## Os02g0805600 Os02g0805600 protein in Oryza sativa

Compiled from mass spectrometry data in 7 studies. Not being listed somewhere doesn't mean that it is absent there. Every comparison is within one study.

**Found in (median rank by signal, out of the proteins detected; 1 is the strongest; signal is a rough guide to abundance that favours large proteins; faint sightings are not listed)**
  leaf  #1100 of 7700 (4 studies, 840 to 1800)
  seedling  #1000 of 4200 (1 study)
  seed  #1400 of 6000 (1 study)
  cultured cells  #1100 of 1900 (1 study)
  shoot (Oryza sativa with Rhizoctonia solani)  #2000 of 4300 (1 study)
  shoot  #2100 of 4300 (1 study)

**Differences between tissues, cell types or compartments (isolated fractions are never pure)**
  Oryza sativa; seed vs leaf: 1.7× lower (n=3)